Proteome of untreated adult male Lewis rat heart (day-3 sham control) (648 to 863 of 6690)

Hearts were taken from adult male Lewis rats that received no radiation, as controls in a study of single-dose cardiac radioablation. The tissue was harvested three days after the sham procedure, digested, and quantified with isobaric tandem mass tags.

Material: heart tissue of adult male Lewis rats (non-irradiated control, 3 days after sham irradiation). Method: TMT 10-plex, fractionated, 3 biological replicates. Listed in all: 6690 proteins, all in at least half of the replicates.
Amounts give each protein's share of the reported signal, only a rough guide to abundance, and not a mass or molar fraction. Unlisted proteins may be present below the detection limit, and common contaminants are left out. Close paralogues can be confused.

648. Hmgcl (Hydroxymethylglutaryl-CoA lyase, mitochondrial) [P97519] [260 ppm]
649. Plcb4 (Phosphoinositide phospholipase C) [D4A8C5] [260 ppm]
650. Smc1a (Structural maintenance of chromosomes protein) [F1LSS1] [260 ppm]
651. Kars1 (Lysine--tRNA ligase) [Q5XIM7] [260 ppm]
652. Hspa12b (Heat shock protein family A (Hsp70) member 12B) [D3ZVM5] [260 ppm]
653. Obsl1 (Obscurin-like protein 1) [D3ZZ80] [260 ppm]
654. Psmc4 (26S proteasome regulatory subunit 6B) [Q63570] [260 ppm]
655. Akr1c15 (Aldo-keto reductase family 1 member C15) [D3ZF77] [260 ppm]
656. Eif2s2 (Eukaryotic translation initiation factor 2 subunit beta) [Q6P685] [260 ppm]
657. Fxr1 (RNA-binding protein FXR1) [Q5XI81] [260 ppm]
658. Uso1 (General vesicular transport factor p115) [P41542] [260 ppm]
659. Tmem65 (Transmembrane protein 65) [F1LQZ0] [260 ppm]
660. Ahsg (Alpha-2-HS-glycoprotein) [P24090] [260 ppm]
661. Tars2 (Threonine--tRNA ligase, mitochondrial) [Q68FW7] [250 ppm]
662. Vps35 (Vacuolar protein sorting-associated protein 35) [G3V8A5] [250 ppm]
663. Clpx (ATP-dependent clpX-like chaperone, mitochondrial) [Q5U2U0] [250 ppm]
664. Pdia6 (Protein disulfide-isomerase A6) [A0A0G2JSZ5] [250 ppm]
665. Ndufb11 (NADH dehydrogenase (Ubiquinone) 1 beta subcomplex, 11 (Predicted)) [D4A7L4] [250 ppm]
666. Psmd13 (26S proteasome non-ATPase regulatory subunit 13) [B0BN93] [250 ppm]
667. Rpl10a (Large ribosomal subunit protein uL1) [P62907] [250 ppm]
668. Txlnb (Taxilin beta) [A0A0G2K2T1] [250 ppm]
669. Hnrnpl (Heterogeneous nuclear ribonucleoprotein L) [F1LQ48] [250 ppm]
670. Plaa (Phospholipase A-2-activating protein) [P54319] [250 ppm]
671. Cltb (Clathrin light chain B) [P08082] [250 ppm]
672. Cox7c (Cytochrome c oxidase subunit 7C, mitochondrial) [P80432] [250 ppm]
673. Atp5mk (ATP synthase F(0) complex subunit k, mitochondrial) [Q9JJW3] [250 ppm]
674. Clu (Clusterin) [G3V836] [250 ppm]
675. LOC100363782 (RCG48149, isoform CRA_b) [G3V6H0] [250 ppm]
676. Rpsa (Small ribosomal subunit protein uS2) [P38983] [250 ppm]
677. Rps13 (Small ribosomal subunit protein uS15) [P62278] [250 ppm]
678. Clasp1 (Cytoplasmic linker-associated protein 1) [F1LNR1] [250 ppm]
679. Akap2 (A-kinase anchor protein 2) [F1LPQ9] [250 ppm]
680. Col6a6 (Collagen type VI alpha 6 chain) [D3ZL10] [250 ppm]
681. Lrp1 (Prolow-density lipoprotein receptor-related protein 1) [G3V928] [250 ppm]
682. Ckap5 (Cytoskeleton-associated protein 5) [F1M949] [250 ppm]
683. Ckap4 (Cytoskeleton-associated protein 4) [D3ZH41] [250 ppm]
684. Ddah1 (N(G),N(G)-dimethylarginine dimethylaminohydrolase 1) [O08557] [250 ppm]
685. Col4a2 (Collagen type IV alpha 2 chain) [F1M6Q3] [250 ppm]
686. Prkaa2 (Non-specific serine/threonine protein kinase) [G3V715] [250 ppm]
687. Gspt1 (Eukaryotic peptide chain release factor GTP-binding subunit ERF3B-like) [Q6AYD5] [250 ppm]
688. Itga1 (Integrin alpha-1) [P18614] [250 ppm]
689. Tacc2 (Transforming, acidic coiled-coil-containing protein 2) [A0A0G2K598] [240 ppm]
690. Kpnb1 (Importin subunit beta-1) [F2Z3Q8] [240 ppm]
691. Palmd (Palmdelphin) [Q4KM62] [240 ppm]
692. Actr1a (Alpha-centractin) [P85515] [240 ppm]
693. RT1.A1(0) (Mature alpha chain of major histocompatibility complex class I antigen) [P79599] [240 ppm]
694. Tagln2 (Transgelin-2) [Q5XFX0] [240 ppm]
695. Anxa1 (Annexin A1) [P07150] [240 ppm]
696. Dnm2 (Dynamin-2) [P39052] [240 ppm]
697. Afm (Afamin) [G3V9R9] [240 ppm]
698. Macrod1 (ADP-ribose glycohydrolase MACROD1) [Q8K4G6] [240 ppm]
699. Vps13a (Vacuolar protein sorting 13 homolog A) [D4A899] [240 ppm]
700. Sgcd (Sarcoglycan, delta) [F1LYS7] [240 ppm]
701. Cul5 (Cullin-5) [Q9JJ31] [240 ppm]
702. Atp5f1e (ATP synthase F(1) complex subunit epsilon, mitochondrial) [P29418] [240 ppm]
703. Arf5 (ADP-ribosylation factor 5) [P84083] [240 ppm]
704. Prelp (Prolargin) [Q9EQP5] [240 ppm]
705. Ociad1 (OCIA domain-containing protein 1) [Q5XIG4] [240 ppm]
706. Rpl13a (60S ribosomal protein L13a) [Q5RK10] [240 ppm]
707. Mia3 (MIA SH3 domain ER export factor 3) [A0A0G2JVM2] [240 ppm]
708. Rps16 (Rps16 protein) [Q5XFV9] [240 ppm]
709. Psmd11 (26S proteasome non-ATPase regulatory subunit 11) [B5DEP6] [240 ppm]
710. Uqcrh (Cytochrome b-c1 complex subunit 6, mitochondrial) [Q5M9I5] [240 ppm]
711. Atp6v1a (ATPase H+-transporting V1 subunit A) [D4A133] [240 ppm]
712. Tkt (Transketolase) [G3V826] [240 ppm]
713. Tfam (Transcription factor A, mitochondrial) [Q91ZW1] [240 ppm]
714. Ogn (Osteoglycin) [D3ZVB7] [240 ppm]
715. Vapb (Vesicle-associated membrane protein-associated protein B) [Q9Z269] [240 ppm]
716. Twf2 (Protein tyrosine kinase 9-like (A6-related protein) (Predicted), isoform CRA_b) [B0BMY7] [240 ppm]
717. Dnajb4 (DnaJ (Hsp40) homolog, subfamily B, member 4) [Q5XIP0] [230 ppm]
718. Lmod2 (Leiomodin-2) [A1A5Q0] [230 ppm]
719. Yars (Tyrosine--tRNA ligase) [A0A0H2UHG0] [230 ppm]
720. Nfs1 (Cysteine desulfurase, mitochondrial) [Q3MHT2] [230 ppm]
721. Arhgdia (Rho GDP-dissociation inhibitor 1) [Q5XI73] [230 ppm]
722. Usp5 (Ubiquitin carboxyl-terminal hydrolase) [D3ZVQ0] [230 ppm]
723. Psma7 (Proteasome subunit alpha type) [A0A0G2K0W9] [230 ppm]
724. Gstm7 (Glutathione S-transferase Mu 7) [P08009] [230 ppm]
725. Dars1 (Aspartate--tRNA ligase, cytoplasmic) [P15178] [230 ppm]
726. Myo1b (Unconventional myosin-Ib) [Q05096] [230 ppm]
727. Taldo1 (Transaldolase) [Q9EQS0] [230 ppm]
728. Sacs (Sacsin molecular chaperone) [D4A1D3] [230 ppm]
729. Rab14 (Ras-related protein Rab-14) [P61107] [230 ppm]
730. Serpinb6a (Serine (Or cysteine) peptidase inhibitor, clade B, member 6a) [Q6P9U0] [230 ppm]
731. Dglucy (D-glutamate cyclase) [D4A9W3] [230 ppm]
732. Fkbp4 (Peptidyl-prolyl cis-trans isomerase FKBP4) [Q9QVC8] [230 ppm]
733. Tagln (Transgelin) [A0A0G2JWK7] [230 ppm]
734. Rps15a (Small ribosomal subunit protein uS8) [P62246] [230 ppm]
735. Ehbp1l1 (EH domain-binding protein 1-like 1) [A0A0G2K6R8] [230 ppm]
736. Kank2 (KN motif and ankyrin repeat domain-containing protein 2) [D3ZD05] [230 ppm]
737. Gmps (GMP synthase [glutamine-hydrolyzing]) [Q4V7C6] [230 ppm]
738. Cul4a (Cullin 4A) [B2RYJ3] [230 ppm]
739. Kng1 (Kininogen-1) [A0A0G2KA54] [230 ppm]
740. Gnas (GNAS complex locus) [B0BMW4] [230 ppm]
741. Rras2 (RAS-related 2) [Q5BJU0] [230 ppm]
742. Ipo5 (Importin 5) [D4A781] [230 ppm]
743. Npm1 (Nucleophosmin) [P13084] [230 ppm]
744. Acot13 (Acyl-CoA thioesterase 13) [D3ZA93] [230 ppm]
745. Spg7 (Mitochondrial inner membrane m-AAA protease component paraplegin) [Q7TT47] [230 ppm]
746. Rab12 (Ras-related protein Rab-12) [P35284] [230 ppm]
747. Ecpas (Similar to KIAA0368) [F1M446] [220 ppm]
748. Rpl7 (60S ribosomal protein L7) [B0K031] [220 ppm]
749. Timm21 (Mitochondrial import inner membrane translocase subunit Tim21) [Q5U2X7] [220 ppm]
750. Itpr2 (Inositol trisphosphate receptor type 2) [Q6W3E4] [220 ppm]
751. Tpm4 (Tropomyosin alpha-4 chain) [P09495] [220 ppm]
752. Sgca (Sarcoglycan, alpha) [D3ZDQ9] [220 ppm]
753. Gstp1 (Glutathione S-transferase P) [P04906] [220 ppm]
754. Rps10 (Small ribosomal subunit protein eS10) [P63326] [220 ppm]
755. LOC108348118 (Leucyl-cystinyl aminopeptidase) [A0A0G2JUW8] [220 ppm]
756. Elob (Elongin-B) [P62870] [220 ppm]
757. Ttr (Transthyretin) [P02767] [220 ppm]
758. Ces1c (Carboxylesterase 1C) [P10959] [220 ppm]
759. Sdhc (Succinate dehydrogenase complex subunit C) [Q641Z9] [220 ppm]
760. psma3l (Proteasome subunit alpha type) [Q6IE67] [220 ppm]
761. Akap1 (A kinase (PRKA) anchor protein 1, isoform CRA_b) [D4A9M6] [220 ppm]
762. C1qbp (Complement component 1 Q subcomponent-binding protein, mitochondrial) [O35796] [220 ppm]
763. Psma6 (Proteasome subunit alpha type-6) [P60901] [220 ppm]
764. Osbp (Oxysterol-binding protein) [D4A9D8] [220 ppm]
765. Psmc2 (26S proteasome regulatory subunit 7) [G3V7L6] [220 ppm]
766. Cald1 (Non-muscle caldesmon) [Q62736] [220 ppm]
767. Afdn (Afadin) [O35889] [220 ppm]
768. Myh10 (Myosin, heavy polypeptide 10, non-muscle, isoform CRA_b) [G3V9Y1] [220 ppm]
769. Clpb (Caseinolytic peptidase B protein homolog) [Q6IRH7] [220 ppm]
770. Cmbl (Carboxymethylenebutenolidase homolog) [Q7TP52] [220 ppm]
771. Qars1 (Glutamine--tRNA ligase) [Q66H61] [220 ppm]
772. Ezr (Ezrin) [P31977] [220 ppm]
773. Psmc5 (26S proteasome regulatory subunit 8) [P62198] [220 ppm]
774. Ap2m1 (AP-2 complex subunit mu) [P84092] [220 ppm]
775. Ctnnd1 (Catenin (Cadherin associated protein), delta 1 (Predicted), isoform CRA_a) [D3ZZZ9] [220 ppm]
776. LOC108349606 (60S ribosomal protein L7a-like) [D3ZU22] [220 ppm]
777. Mtor (Serine/threonine-protein kinase mTOR) [A0A0G2JX74] [220 ppm]
778. Smc3 (Structural maintenance of chromosomes protein) [D4A1B9] [220 ppm]
779. Dstn (Destrin) [Q7M0E3] [220 ppm]
780. Rdx (Radixin) [Q5PQK5] [220 ppm]
781. Fam210a (Protein FAM210A) [Q5XIJ4] [220 ppm]
782. Dhrs7c (Dehydrogenase/reductase SDR family member 7C) [D3ZGP9] [220 ppm]
783. Enpep (Glutamyl aminopeptidase) [P50123] [220 ppm]
784. Tmlhe (Trimethyllysine dioxygenase, mitochondrial) [Q91ZW6] [220 ppm]
785. Phldb1 (Pleckstrin homology-like domain family B member 1) [D3ZNS1] [220 ppm]
786. Slc4a1 (Anion exchange protein) [F8WFT7] [220 ppm]
787. Flii (FLII, actin-remodeling protein) [Q5RKI5] [220 ppm]
788. Mrps36 (Mitochondrial ribosomal protein S36) [M0R776] [220 ppm]
789. Rab7a (Ras-related protein Rab-7a) [P09527] [210 ppm]
790. Uggt1 (UDP-glucose:glycoprotein glucosyltransferase 1) [Q9JLA3] [210 ppm]
791. Sgcb (Sarcoglycan, beta) [D4A5E5] [210 ppm]
792. Ndufaf4 (NADH dehydrogenase [ubiquinone] 1 alpha subcomplex assembly factor 4) [Q9NQR8] [210 ppm]
793. Glo1 (Lactoylglutathione lyase) [Q6P7Q4] [210 ppm]
794. Cfb (Complement factor B) [G3V615] [210 ppm]
795. Itga6 (Integrin subunit alpha 6) [G3V667] [210 ppm]
796. Nedd4 (E3 ubiquitin-protein ligase) [A0A0G2K8P3] [210 ppm]
797. Gpc1 (Glypican-1) [Q6P7Q2] [210 ppm]
798. Csde1 (Cold shock domain-containing protein E1) [P18395] [210 ppm]
799. F1M4I1 (Uncharacterized protein) [210 ppm]
800. Pls3 (Plastin-3) [Q63598] [210 ppm]
801. Lmcd1 (LIM and cysteine-rich domains 1) [Q6AYF2] [210 ppm]
802. Acox1 (Peroxisomal acyl-coenzyme A oxidase 1) [P07872] [210 ppm]
803. Camk2d (Calcium/calmodulin-dependent protein kinase type II subunit delta) [P15791] [210 ppm]
804. Agk (Acylglycerol kinase) [D3Z9L0] [210 ppm]
805. Synpo (Synaptopodin) [Q9Z327] [210 ppm]
806. Sacm1l (Phosphatidylinositol-3-phosphatase SAC1) [Q9ES21] [210 ppm]
807. Capn2 (Calpain-2 catalytic subunit) [Q07009] [210 ppm]
808. Aldh1a1 (Aldehyde dehydrogenase 1A1) [P51647] [210 ppm]
809. Oxnad1 (Oxidoreductase NAD-binding domain containing 1 (Predicted), isoform CRA_b) [D4A0Y4] [210 ppm]
810. S100a6 (Protein S100-A6) [P05964] [210 ppm]
811. Tst (Thiosulfate sulfurtransferase) [P24329] [210 ppm]
812. Rpn2 (Dolichyl-diphosphooligosaccharide--protein glycosyltransferase subunit 2) [P25235] [210 ppm]
813. Pdia4 (Protein disulfide-isomerase A4) [G3V6T7] [210 ppm]
814. Ddx39b (Spliceosome RNA helicase Ddx39b) [Q63413] [210 ppm]
815. Nsfl1c (NSFL1 cofactor p47) [O35987] [210 ppm]
816. Ltbp4 (Latent-transforming growth factor beta-binding protein 4) [D4A917] [210 ppm]
817. Eif3b (Eukaryotic translation initiation factor 3 subunit B) [Q4G061] [210 ppm]
818. Gcdh (Glutaryl-CoA dehydrogenase) [D3ZT90] [210 ppm]
819. Macroh2a1 (Core histone macro-H2A.1) [Q02874] [210 ppm]
820. Atp2b1 (Plasma membrane calcium-transporting ATPase 1) [P11505] [210 ppm]
821. Capn1 (Calpain-1 catalytic subunit) [P97571] [210 ppm]
822. Huwe1 (E3 ubiquitin-protein ligase HUWE1) [A0A0G2JVW5] [210 ppm]
823. Cap1 (Adenylyl cyclase-associated protein 1) [Q08163] [210 ppm]
824. Suox (Sulfite oxidase, mitochondrial) [Q07116] [210 ppm]
825. Slk (RCG57812, isoform CRA_b) [G3V7I8] [210 ppm]
826. H1-5 (Histone H1.5) [D3ZBN0] [210 ppm]
827. Rpl10 (Large ribosomal subunit protein uL16) [Q6PDV7] [210 ppm]
828. Arpc2 (Actin-related protein 2/3 complex subunit 2) [P85970] [210 ppm]
829. Txn (Thioredoxin) [P11232] [210 ppm]
830. Myl6 (Myl6 protein) [B2GV99] [210 ppm]
831. Fkbp3 (Peptidylprolyl isomerase) [B5DF03] [210 ppm]
832. Ndufaf1 (NADH dehydrogenase (Ubiquinone) 1 alpha subcomplex, assembly factor 1 (Predicted), isoform CRA_a) [F1LWG4] [200 ppm]
833. Eef1b2 (Elongation factor 1-beta) [A6IPG1] [200 ppm]
834. Glg1 (Golgi apparatus protein 1) [G3V8G5] [200 ppm]
835. Itih3 (Inter-alpha-trypsin inhibitor heavy chain H3) [D3ZBS2] [200 ppm]
836. Dnpep (Aspartyl aminopeptidase) [Q4V8H5] [200 ppm]
837. Pfkp (ATP-dependent 6-phosphofructokinase) [C7C5T2] [200 ppm]
838. Cdc37 (Hsp90 co-chaperone Cdc37) [A0A140TAG9] [200 ppm]
839. Rpl34 (60S ribosomal protein L34) [B2RZD4] [200 ppm]
840. Usp15 (Ubiquitin carboxyl-terminal hydrolase 15) [A0A0A0MY07] [200 ppm]
841. Supv3l1 (ATP-dependent RNA helicase SUPV3L1, mitochondrial) [Q5EBA1] [200 ppm]
842. Abcc9 (ATP-binding cassette sub-family C member 9) [Q63563] [200 ppm]
843. Mlip (Muscular LMNA-interacting protein) [A0A096MJS3] [200 ppm]
844. Filip1 (Filamin-A-interacting protein 1) [F1LM79] [200 ppm]
845. Ptgr1 (Prostaglandin reductase 1) [P97584] [200 ppm]
846. Tjp2 (Tight junction protein 2) [Q3ZB99] [200 ppm]
847. C5 (Complement C5) [P08650] [200 ppm]
848. Prph (Peripherin) [P21807] [200 ppm]
849. Nploc4 (Nuclear protein localization protein 4 homolog) [Q9ES54] [200 ppm]
850. Timm50 (RCG54610, isoform CRA_a) [D3ZJX5] [200 ppm]
851. Hspb7 (Heat shock 27kD protein family, member 7 (Cardiovascular)) [B5DFG4] [200 ppm]
852. Ppid (Peptidyl-prolyl cis-trans isomerase D) [Q6DGG0] [200 ppm]
853. Cfl1 (Cofilin-1) [P45592] [200 ppm]
854. Arhgap1 (Rho GTPase-activating protein 1) [D4A6C5] [200 ppm]
855. Tbrg4 (FAST kinase domain-containing protein 4) [Q5M9G9] [200 ppm]
856. M0R7Z0 (Uncharacterized protein) [200 ppm]
857. Tpt1 (Translationally-controlled tumor protein) [P63029] [200 ppm]
858. Dip2c (Disco-interacting protein 2 homolog C) [D3ZZB0] [200 ppm]
859. Flot1 (Flotillin-1) [Q9Z1E1] [200 ppm]
860. Ppp1ca (Serine/threonine-protein phosphatase PP1-alpha catalytic subunit) [P62138] [200 ppm]
861. Rock1 (Rho-associated protein kinase) [D3ZN37] [200 ppm]
862. Gja1 (Gap junction alpha-1 protein) [P08050] [200 ppm]
863. Flot2 (Flotillin-2) [Q9Z2S9] [200 ppm]